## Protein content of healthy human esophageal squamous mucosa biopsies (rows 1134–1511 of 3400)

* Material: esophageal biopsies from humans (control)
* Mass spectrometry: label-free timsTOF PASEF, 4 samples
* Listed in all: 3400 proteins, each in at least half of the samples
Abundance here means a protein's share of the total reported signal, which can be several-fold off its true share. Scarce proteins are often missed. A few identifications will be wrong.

DCN (Decorin): 120 ppm; ACSL5 (Long-chain-fatty-acid--CoA ligase 5): 120 ppm; POSTN (Periostin): 120 ppm; LAMB2 (Laminin subunit beta-2): 120 ppm; PFKL (ATP-dependent 6-phosphofructokinase, liver type): 120 ppm; HADH (Hydroxyacyl-coenzyme A dehydrogenase, mitochondrial): 120 ppm; ELOC (Elongin-C): 120 ppm; HCLS1 (Hematopoietic lineage cell-specific protein): 120 ppm; HSDL2 (Hydroxysteroid dehydrogenase-like protein 2): 120 ppm; EIF3I (Eukaryotic translation initiation factor 3 subunit I): 120 ppm; FN1 (Fibronectin): 120 ppm; FAM3D (Protein FAM3D): 120 ppm; LRPPRC (Leucine-rich PPR motif-containing protein, mitochondrial): 120 ppm; GPD1 (Glycerol-3-phosphate dehydrogenase [NAD(+)], cytoplasmic): 120 ppm; HARS1 (Histidine--tRNA ligase, cytoplasmic): 120 ppm; KRT20 (Keratin, type I cytoskeletal 20): 120 ppm; SH3BP1 (SH3 domain-binding protein 1): 120 ppm.
PGRMC1 (Membrane-associated progesterone receptor component 1): 120 ppm; AJUBA (LIM domain-containing protein ajuba): 120 ppm; PPP1R1B (Protein phosphatase 1 regulatory subunit 1B): 120 ppm; PAK1 (Serine/threonine-protein kinase PAK 1): 120 ppm; ATP2A3 (Sarcoplasmic/endoplasmic reticulum calcium ATPase 3): 120 ppm; ITIH4 (Inter-alpha-trypsin inhibitor heavy chain H4): 120 ppm; BSG (Basigin): 120 ppm; HNRNPH2 (Heterogeneous nuclear ribonucleoprotein H2): 120 ppm; EPX (Eosinophil peroxidase): 120 ppm; USP14 (Ubiquitin carboxyl-terminal hydrolase 14): 120 ppm; PREB (Guanine nucleotide-exchange factor SEC12): 120 ppm; NNT (NAD(P) transhydrogenase, mitochondrial): 120 ppm; ADD3 (Gamma-adducin): 120 ppm; UBXN4 (UBX domain-containing protein 4): 120 ppm; COMT (Catechol O-methyltransferase): 120 ppm; DHFR (Dihydrofolate reductase): 120 ppm; NEDD8 (Ubiquitin-like protein NEDD8): 120 ppm.
NOP2 (28S rRNA (cytosine(4447)-C(5))-methyltransferase): 120 ppm; CCDC6 (Coiled-coil domain-containing protein 6): 120 ppm; LSM8 (U6 snRNA-associated Sm-like protein LSm8): 120 ppm; DDAH2 (Putative hydrolase DDAH2): 120 ppm; PLEKHA6 (Pleckstrin homology domain-containing family A member 6): 120 ppm; BANF1 (Barrier-to-autointegration factor): 120 ppm; EFHD2 (EF-hand domain-containing protein D2): 120 ppm; PKP2 (Plakophilin-2): 120 ppm; TARDBP (TAR DNA-binding protein 43): 120 ppm; SULT1A3 (Sulfotransferase 1A3): 120 ppm; ATP5MF (ATP synthase F(0) complex subunit f, mitochondrial): 120 ppm; EML4 (Echinoderm microtubule-associated protein-like 4): 120 ppm; GSS (Glutathione synthetase): 120 ppm; HEXB (Beta-hexosaminidase subunit beta): 120 ppm; DEK (Protein DEK): 120 ppm; GRB2 (Growth factor receptor-bound protein 2): 120 ppm; PEF1 (Peflin): 120 ppm.
LUM (Lumican): 120 ppm; LGALS1 (Galectin-1): 120 ppm; FKBP2 (Peptidyl-prolyl cis-trans isomerase FKBP2): 120 ppm; UNC45A (Protein unc-45 homolog A): 110 ppm; VAMP8 (Vesicle-associated membrane protein 8): 110 ppm; NOP56 (Nucleolar protein 56): 110 ppm; TMOD1 (Tropomodulin-1): 110 ppm; CALU (Calumenin): 110 ppm; DDX6 (Probable ATP-dependent RNA helicase DDX6): 110 ppm; U2AF2 (Splicing factor U2AF 65 kDa subunit): 110 ppm; FIS1 (Mitochondrial fission 1 protein): 110 ppm; LRRFIP2 (Leucine-rich repeat flightless-interacting protein 2): 110 ppm; GATM (Glycine amidinotransferase, mitochondrial): 110 ppm; RAC1 (Ras-related C3 botulinum toxin substrate 1): 110 ppm; SNX5 (Sorting nexin-5): 110 ppm; SH3GLB1 (Endophilin-B1): 110 ppm; PURA (Transcriptional activator protein Pur-alpha): 110 ppm.
CLC (Galectin-10): 110 ppm; DDI2 (Protein DDI1 homolog 2): 110 ppm; NECTIN1 (Nectin-1): 110 ppm; DAPL1 (Death-associated protein-like 1): 110 ppm; NQO1 (NAD(P)H dehydrogenase [quinone] 1): 110 ppm; OPLAH (5-oxoprolinase): 110 ppm; TKFC (Triokinase/FMN cyclase): 110 ppm; EIF2A (Eukaryotic translation initiation factor 2A): 110 ppm; UBE2V2 (Ubiquitin-conjugating enzyme E2 variant 2): 110 ppm; ERLIN2 (Erlin-2): 110 ppm; SLTM (SAFB-like transcription modulator): 110 ppm; ABHD14B (Putative protein-lysine deacylase ABHD14B): 110 ppm; DST (Dystonin): 110 ppm; EHD1 (EH domain-containing protein 1): 110 ppm; PGA3 (Pepsin A-3): 110 ppm; RPS29 (Small ribosomal subunit protein uS14): 110 ppm; GPD1L (Glycerol-3-phosphate dehydrogenase 1-like protein): 110 ppm.
PPP1R12B (Protein phosphatase 1 regulatory subunit 12B): 110 ppm; SMTN (Smoothelin): 110 ppm; LRRC59 (Leucine-rich repeat-containing protein 59): 110 ppm; PSPC1 (Paraspeckle component 1): 110 ppm; SEPTIN9 (Septin-9): 110 ppm; PIN4 (Peptidyl-prolyl cis-trans isomerase NIMA-interacting 4): 110 ppm; MTTP (Microsomal triglyceride transfer protein large subunit): 110 ppm; PPIL3 (Peptidyl-prolyl cis-trans isomerase-like 3): 110 ppm; LRRFIP1 (Leucine-rich repeat flightless-interacting protein 1): 110 ppm; GNAI2 (Guanine nucleotide-binding protein G(i) subunit alpha-2): 110 ppm; CCDC124 (Coiled-coil domain-containing protein 124): 110 ppm; STARD10 (START domain-containing protein 10): 110 ppm; NUP205 (Nuclear pore complex protein Nup205): 110 ppm; SNX3 (Sorting nexin-3): 110 ppm; EIF4E (Eukaryotic translation initiation factor 4E): 110 ppm; EIF3L (Eukaryotic translation initiation factor 3 subunit L): 110 ppm; ANXA13 (Annexin A13): 110 ppm.
COL14A1 (Collagen alpha-1(XIV) chain): 110 ppm; PCNP (PEST proteolytic signal-containing nuclear protein): 110 ppm; AIFM1 (Apoptosis-inducing factor 1, mitochondrial): 110 ppm; VARS1 (Valine--tRNA ligase): 110 ppm; ARMCX3 (Armadillo repeat-containing X-linked protein 3): 110 ppm; CAPZA2 (F-actin-capping protein subunit alpha-2): 110 ppm; DDX39B (Spliceosome RNA helicase DDX39B): 110 ppm; OXCT1 (Succinyl-CoA:3-ketoacid coenzyme A transferase 1, mitochondrial): 110 ppm; UBAP2L (Ubiquitin-associated protein 2-like): 110 ppm; CANT1 (Soluble calcium-activated nucleotidase 1): 110 ppm; NOP14 (Nucleolar protein 14): 110 ppm; DPP4 (Dipeptidyl peptidase 4): 110 ppm; GMFB (Glia maturation factor beta): 110 ppm; SORT1 (Sortilin): 110 ppm; PYM1 (Partner of Y14 and mago): 110 ppm; PLXNB2 (Plexin-B2): 110 ppm; KIF5B (Kinesin-1 heavy chain): 110 ppm.
AOC3 (Amine oxidase [copper-containing] 3): 110 ppm; SNRPA1 (U2 small nuclear ribonucleoprotein A'): 110 ppm; SAA4 (Serum amyloid A-4 protein): 110 ppm; WARS1 (Tryptophan--tRNA ligase, cytoplasmic): 110 ppm; STMN1 (Stathmin): 110 ppm; ATP1B1 (Sodium/potassium-transporting ATPase subunit beta-1): 100 ppm; GNG12 (Guanine nucleotide-binding protein G(I)/G(S)/G(O) subunit gamma-12): 100 ppm; SAMHD1 (Deoxynucleoside triphosphate triphosphohydrolase SAMHD1): 100 ppm; SYNE1 (Nesprin-1): 100 ppm; RDX (Radixin): 100 ppm; NHLRC2 (NHL repeat-containing protein 2): 100 ppm; PRKAR2A (cAMP-dependent protein kinase type II-alpha regulatory subunit): 100 ppm; ITGB4 (Integrin beta-4): 100 ppm; FABP2 (Fatty acid-binding protein, intestinal): 100 ppm; LPP (Lipoma-preferred partner): 100 ppm; TMEM43 (Transmembrane protein 43): 100 ppm; UBXN1 (UBX domain-containing protein 1): 100 ppm.
EHD4 (EH domain-containing protein 4): 100 ppm; PRP4K (Serine/threonine-protein kinase PRP4 homolog): 100 ppm; PAFAH1B2 (Platelet-activating factor acetylhydrolase IB subunit alpha2): 100 ppm; DDX21 (Nucleolar RNA helicase 2): 100 ppm; UBXN6 (UBX domain-containing protein 6): 100 ppm; PLS1 (Plastin-1): 100 ppm; ACADM (Medium-chain specific acyl-CoA dehydrogenase, mitochondrial): 100 ppm; MYO18A (Unconventional myosin-XVIIIa): 100 ppm; APOE (Apolipoprotein E): 100 ppm; NDUFB4 (NADH dehydrogenase [ubiquinone] 1 beta subcomplex subunit 4): 100 ppm; AKR1B1 (Aldo-keto reductase family 1 member B1): 100 ppm; TPP1 (Tripeptidyl-peptidase 1): 100 ppm; VSIG10L (V-set and immunoglobulin domain-containing protein 10-like): 100 ppm; EIF2AK2 (Interferon-induced, double-stranded RNA-activated protein kinase): 100 ppm; SYTL1 (Synaptotagmin-like protein 1): 100 ppm; MAN2A1 (Alpha-mannosidase 2): 100 ppm; RPS6KA1 (Ribosomal protein S6 kinase alpha-1): 100 ppm.
VSNL1 (Visinin-like protein 1): 100 ppm; GORASP2 (Golgi reassembly-stacking protein 2): 100 ppm; EIF3J (Eukaryotic translation initiation factor 3 subunit J): 100 ppm; PTPN11 (Tyrosine-protein phosphatase non-receptor type 11): 100 ppm; HEBP1 (Heme-binding protein 1): 100 ppm; DNM2 (Dynamin-2): 100 ppm; PFDN5 (Prefoldin subunit 5): 100 ppm; COPS3 (COP9 signalosome complex subunit 3): 100 ppm; SARS1 (Serine--tRNA ligase, cytoplasmic): 100 ppm; TES (Testin): 100 ppm; FDXR (NADPH:adrenodoxin oxidoreductase, mitochondrial): 100 ppm; PSMB7 (Proteasome subunit beta type-7): 100 ppm; CHMP5 (Charged multivesicular body protein 5): 100 ppm; SCAMP3 (Secretory carrier-associated membrane protein 3): 100 ppm; NCK1 (SH2/SH3 adapter protein NCK1): 100 ppm; SLC25A13 (Electrogenic aspartate/glutamate antiporter SLC25A13, mitochondrial): 100 ppm; PMPCB (Mitochondrial-processing peptidase subunit beta): 100 ppm.
AKAP12 (A-kinase anchor protein 12): 100 ppm; IL18 (Interleukin-18): 100 ppm; SF3B1 (Splicing factor 3B subunit 1): 100 ppm; SEC24B (Protein transport protein Sec24B): 100 ppm; PML (Protein PML): 100 ppm; SLC4A2 (Anion exchange protein 2): 100 ppm; SRSF10 (Serine/arginine-rich splicing factor 10): 100 ppm; FAHD1 (Oxaloacetate tautomerase FAHD1, mitochondrial): 100 ppm; ARF3 (ADP-ribosylation factor 3): 100 ppm; KNG1 (Kininogen-1): 99 ppm; PPP1CA (Serine/threonine-protein phosphatase PP1-alpha catalytic subunit): 99 ppm; JPT2 (Jupiter microtubule associated homolog 2): 99 ppm; TOM1L2 (TOM1-like protein 2): 99 ppm; COPA (Coatomer subunit alpha): 99 ppm; AP1S1 (AP-1 complex subunit sigma-1A): 99 ppm; COTL1 (Coactosin-like protein): 99 ppm; MUC2 (Mucin-2): 98 ppm.
PPP2CB (Serine/threonine-protein phosphatase 2A catalytic subunit beta isoform): 98 ppm; MAT2B (Methionine adenosyltransferase 2 subunit beta): 98 ppm; TMPO (Lamina-associated polypeptide 2, isoforms beta/gamma): 98 ppm; MUC13 (Mucin-13): 98 ppm; GBP1 (Guanylate-binding protein 1): 98 ppm; A1BG (Alpha-1B-glycoprotein): 98 ppm; IVL (Involucrin): 98 ppm; TRIP10 (Cdc42-interacting protein 4): 97 ppm; TPR (Nucleoprotein TPR): 97 ppm; C7 (Complement component C7): 97 ppm; KRT9 (Keratin, type I cytoskeletal 9): 97 ppm; ILVBL (2-hydroxyacyl-CoA lyase 2): 97 ppm; LRBA (Lipopolysaccharide-responsive and beige-like anchor protein): 97 ppm; CSK (Tyrosine-protein kinase CSK): 97 ppm; CPSF6 (Cleavage and polyadenylation specificity factor subunit 6): 97 ppm; CHMP3 (Charged multivesicular body protein 3): 97 ppm; RBM4 (RNA-binding protein 4): 97 ppm.
PLIN4 (Perilipin-4): 97 ppm; RANBP2 (E3 SUMO-protein ligase RanBP2): 97 ppm; CSNK1A1 (Casein kinase I isoform alpha): 97 ppm; CUTA (Protein CutA): 97 ppm; FLNC (Filamin-C): 96 ppm; CES1 (Liver carboxylesterase 1): 96 ppm; SMARCE1 (SWI/SNF-related matrix-associated actin-dependent regulator of chromatin subfamily E member 1): 96 ppm; MCAM (Cell surface glycoprotein MUC18): 96 ppm; GALE (UDP-glucose 4-epimerase): 96 ppm; GMDS (GDP-mannose 4,6 dehydratase): 96 ppm; LAMB1 (Laminin subunit beta-1): 95 ppm; GOLGA3 (Golgin subfamily A member 3): 95 ppm; DAB2 (Disabled homolog 2): 95 ppm; HNRNPDL (Heterogeneous nuclear ribonucleoprotein D-like): 95 ppm; PIN1 (Peptidyl-prolyl cis-trans isomerase NIMA-interacting 1): 95 ppm; CUL3 (Cullin-3): 95 ppm; SEC61B (Protein transport protein Sec61 subunit beta): 94 ppm.
PYGB (Glycogen phosphorylase, brain form): 94 ppm; PSMA4 (Proteasome subunit alpha type-4): 94 ppm; ALAD (Delta-aminolevulinic acid dehydratase): 94 ppm; GMPPA (Mannose-1-phosphate guanylyltransferase regulatory subunit alpha): 94 ppm; PPP1R14B (Protein phosphatase 1 regulatory subunit 14B): 94 ppm; GGCT (Gamma-glutamylcyclotransferase): 94 ppm; MAP2K2 (Dual specificity mitogen-activated protein kinase kinase 2): 94 ppm; NANS (N-acetylneuraminate-9-phosphate synthase): 94 ppm; PACSIN2 (Protein kinase C and casein kinase substrate in neurons protein 2): 94 ppm; ANPEP (Aminopeptidase N): 94 ppm; CHMP4A (Charged multivesicular body protein 4a): 93 ppm; TCOF1 (Treacle protein): 93 ppm; SF3A3 (Splicing factor 3A subunit 3): 93 ppm; DNPH1 (5-hydroxymethyl-dUMP N-hydrolase): 93 ppm; NDUFA6 (NADH dehydrogenase [ubiquinone] 1 alpha subcomplex subunit 6): 93 ppm; RPL34 (Large ribosomal subunit protein eL34): 93 ppm; LYPLA1 (Acyl-protein thioesterase 1): 93 ppm.
MCM3 (DNA replication licensing factor MCM3): 93 ppm; SET (Protein SET): 92 ppm; RAB25 (Ras-related protein Rab-25): 92 ppm; KIF24 (Kinesin-like protein KIF24): 92 ppm; LSM3 (U6 snRNA-associated Sm-like protein LSm3): 92 ppm; SHMT1 (Serine hydroxymethyltransferase, cytosolic): 92 ppm; PABPC4 (Polyadenylate-binding protein 4): 92 ppm; UBQLN2 (Ubiquilin-2): 92 ppm; TOM1L1 (TOM1-like protein 1): 92 ppm; NSDHL (Sterol-4-alpha-carboxylate 3-dehydrogenase, decarboxylating): 92 ppm; SRSF6 (Serine/arginine-rich splicing factor 6): 92 ppm; PPP3CA (Protein phosphatase 3 catalytic subunit alpha): 92 ppm; KGD4 (Alpha-ketoglutarate dehydrogenase component 4): 92 ppm; SNW1 (SNW domain-containing protein 1): 92 ppm; GKN1 (Gastrokine-1): 91 ppm; ACO1 (Cytoplasmic aconitate hydratase): 91 ppm; ATP6V1H (V-type proton ATPase subunit H): 91 ppm.
CARHSP1 (Calcium-regulated heat-stable protein 1): 91 ppm; FRMPD1 (FERM and PDZ domain-containing protein 1): 91 ppm; PAFAH1B3 (Platelet-activating factor acetylhydrolase IB subunit alpha1): 91 ppm; HMOX2 (Heme oxygenase 2): 91 ppm; PRRC2C (Protein PRRC2C): 91 ppm; THRAP3 (Thyroid hormone receptor-associated protein 3): 91 ppm; HSD17B2 (17-beta-hydroxysteroid dehydrogenase type 2): 91 ppm; PFAS (Phosphoribosylformylglycinamidine synthase): 90 ppm; NDUFV2 (NADH dehydrogenase [ubiquinone] flavoprotein 2, mitochondrial): 90 ppm; LIPF (Gastric triacylglycerol lipase): 90 ppm; MZB1 (Marginal zone B- and B1-cell-specific protein): 90 ppm; SNX12 (Sorting nexin-12): 90 ppm; VWF (von Willebrand factor): 90 ppm; F13A1 (Coagulation factor XIII A chain): 90 ppm; TOMM40 (Mitochondrial import receptor subunit TOM40 homolog): 90 ppm; ABCF1 (ATP-binding cassette sub-family F member 1): 90 ppm; PRPF8 (Pre-mRNA-processing-splicing factor 8): 90 ppm.
EIF2S3 (Eukaryotic translation initiation factor 2 subunit 3): 90 ppm; APPL1 (DCC-interacting protein 13-alpha): 89 ppm; DLG1 (Disks large homolog 1): 89 ppm; ABCC3 (ATP-binding cassette sub-family C member 3): 89 ppm; KRT7 (Keratin, type II cytoskeletal 7): 89 ppm; COPZ1 (Coatomer subunit zeta-1): 89 ppm; PPP1R12A (Protein phosphatase 1 regulatory subunit 12A): 89 ppm; G3BP2 (Ras GTPase-activating protein-binding protein 2): 89 ppm; TCEA1 (Transcription elongation factor A protein 1): 89 ppm; EIF4G2 (Eukaryotic translation initiation factor 4 gamma 2): 89 ppm; LONP1 (Lon protease homolog, mitochondrial): 89 ppm; ETHE1 (Persulfide dioxygenase ETHE1, mitochondrial): 88 ppm; LARP1 (La-related protein 1): 88 ppm; ENY2 (Transcription and mRNA export factor ENY2): 88 ppm; H6PD (GDH/6PGL endoplasmic bifunctional protein): 88 ppm; F11R (Junctional adhesion molecule A): 88 ppm; GID8 (Glucose-induced degradation protein 8 homolog): 88 ppm.
VSIG1 (V-set and immunoglobulin domain-containing protein 1): 88 ppm; TNC (Tenascin): 88 ppm; ASPSCR1 (Tether containing UBX domain for GLUT4): 88 ppm; CHCHD3 (MICOS complex subunit MIC19): 87 ppm; GPC1 (Glypican-1): 87 ppm; CDK5RAP3 (CDK5 regulatory subunit-associated protein 3): 87 ppm; CCDC22 (Coiled-coil domain-containing protein 22): 87 ppm; SH3GLB2 (Endophilin-B2): 87 ppm; POLR1A (DNA-directed RNA polymerase I subunit RPA1): 87 ppm; REG4 (Regenerating islet-derived protein 4): 87 ppm; ARL6IP6 (ADP-ribosylation factor-like protein 6-interacting protein 6): 87 ppm; SNRNP70 (U1 small nuclear ribonucleoprotein 70 kDa): 87 ppm; CDV3 (Protein CDV3 homolog): 87 ppm; LARP7 (La-related protein 7): 86 ppm; NEB (Nebulin): 86 ppm; PSMB5 (Proteasome subunit beta type-5): 86 ppm; STAT1 (Signal transducer and activator of transcription 1-alpha/beta): 86 ppm.
RPL15 (Large ribosomal subunit protein eL15): 86 ppm; KIF13B (Kinesin-like protein KIF13B): 86 ppm; RALB (Ras-related protein Ral-B): 86 ppm; IRGQ (Immunity-related GTPase family Q protein): 86 ppm; EPHA2 (Ephrin type-A receptor 2): 86 ppm; CEP170B (Centrosomal protein of 170 kDa protein B): 86 ppm; DUOX1 (Dual oxidase 1): 86 ppm; NOP16 (Nucleolar protein 16): 86 ppm; MTAP (S-methyl-5'-thioadenosine phosphorylase): 86 ppm; GFPT1 (Glutamine--fructose-6-phosphate aminotransferase [isomerizing] 1): 86 ppm; UFL1 (E3 UFM1-protein ligase 1): 86 ppm; COPS8 (COP9 signalosome complex subunit 8): 86 ppm; ASAH1 (Acid ceramidase): 85 ppm; PRR14L (Protein PRR14L): 85 ppm; NAPRT (Nicotinate phosphoribosyltransferase): 85 ppm; MACF1 (Microtubule-actin cross-linking factor 1, isoforms 1/2/3/4/5): 85 ppm; SAMM50 (Sorting and assembly machinery component 50 homolog): 85 ppm.
EIF3H (Eukaryotic translation initiation factor 3 subunit H): 85 ppm; SLC2A1 (Solute carrier family 2, facilitated glucose transporter member 1): 85 ppm; DYSF (Dysferlin): 85 ppm; FSCN1 (Fascin): 85 ppm; STX12 (Syntaxin-12): 85 ppm; API5 (Apoptosis inhibitor 5): 84 ppm; KRT80 (Keratin, type II cytoskeletal 80): 84 ppm; NCLN (BOS complex subunit NCLN): 84 ppm; SCAMP2 (Secretory carrier-associated membrane protein 2): 84 ppm; GNAI3 (Guanine nucleotide-binding protein G(i) subunit alpha-3): 84 ppm; TMPRSS11D (Transmembrane protease serine 11D): 84 ppm; ACLY (ATP-citrate synthase): 84 ppm; SUMF2 (Inactive C-alpha-formylglycine-generating enzyme 2): 84 ppm; ADNP (Activity-dependent neuroprotector homeobox protein): 84 ppm; GRHPR (Glyoxylate reductase/hydroxypyruvate reductase): 83 ppm; MYLK (Myosin light chain kinase, smooth muscle): 83 ppm; FAM120A (Constitutive coactivator of PPAR-gamma-like protein 1): 83 ppm.
PFKP (ATP-dependent 6-phosphofructokinase, platelet type): 83 ppm; NUDT21 (Cleavage and polyadenylation specificity factor subunit 5): 83 ppm; BACC1 (BPTF-associated chromatin complex component 1): 83 ppm; HCFC1 (Host cell factor 1): 83 ppm; CBX1 (Chromobox protein homolog 1): 83 ppm; LSM14A (Protein LSM14 homolog A): 82 ppm; CRK (Adapter molecule crk): 82 ppm; MYO1A (Unconventional myosin-Ia): 82 ppm; AFDN (Afadin): 82 ppm; STRN (Striatin): 82 ppm; NECAP2 (Adaptin ear-binding coat-associated protein 2): 82 ppm; ELOB (Elongin-B): 82 ppm; HNRNPUL2 (Heterogeneous nuclear ribonucleoprotein U-like protein 2): 82 ppm; ALDH16A1 (Aldehyde dehydrogenase family 16 member A1): 82 ppm; COL6A5 (Collagen alpha-5(VI) chain): 82 ppm; HTATIP2 (Protein HTATIP2): 82 ppm; ADSS2 (Adenylosuccinate synthetase isozyme 2): 82 ppm.
LMAN2 (Vesicular integral-membrane protein VIP36): 82 ppm; UBTF (Nucleolar transcription factor 1): 82 ppm; GLIPR2 (Golgi-associated plant pathogenesis-related protein 1): 81 ppm; MAB21L4 (Protein mab-21-like 4): 81 ppm; EPS15 (Epidermal growth factor receptor substrate 15): 81 ppm; PSMD5 (26S proteasome non-ATPase regulatory subunit 5): 81 ppm; CHP2 (Calcineurin B homologous protein 2): 81 ppm; DHRS1 (Dehydrogenase/reductase SDR family member 1): 81 ppm; NIPSNAP2 (Protein NipSnap homolog 2): 81 ppm; SAMD9 (Sterile alpha motif domain-containing protein 9): 80 ppm; IGFALS (Insulin-like growth factor-binding protein complex acid labile subunit): 80 ppm; GM2A (Ganglioside GM2 activator): 80 ppm; ERH (Enhancer of rudimentary homolog): 80 ppm; MICAL1 ([F-actin]-monooxygenase MICAL1): 80 ppm; MPP7 (MAGUK p55 subfamily member 7): 80 ppm; GLO1 (Lactoylglutathione lyase): 80 ppm; CYRIB (CYFIP-related Rac1 interactor B): 80 ppm.
ZPR1 (Zinc finger protein ZPR1): 80 ppm; ALOX15 (Polyunsaturated fatty acid lipoxygenase ALOX15): 80 ppm; RPRD1B (Regulation of nuclear pre-mRNA domain-containing protein 1B): 80 ppm; PHLDB3 (Pleckstrin homology-like domain family B member 3): 80 ppm.